Title: XP_020947160.1 (myristoylated alanine-rich C-kinase substrate), Sus scrofa

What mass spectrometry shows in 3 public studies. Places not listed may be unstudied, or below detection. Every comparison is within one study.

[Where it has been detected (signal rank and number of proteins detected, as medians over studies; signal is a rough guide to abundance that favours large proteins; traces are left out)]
* muscle satellite cells | rank 210 of 2700 (1 study)
* skeletal muscle (thigh) | rank 400 of 1700 (1 study)
* skeletal muscle (upper arm) | rank 420 of 1600 (1 study)
* skeletal muscle | rank 520 of 1800 (2 studies, 470 to 560)
* heart | rank 640 of 1700 (1 study)
* triceps brachii muscle | rank 520 of 950 (1 study)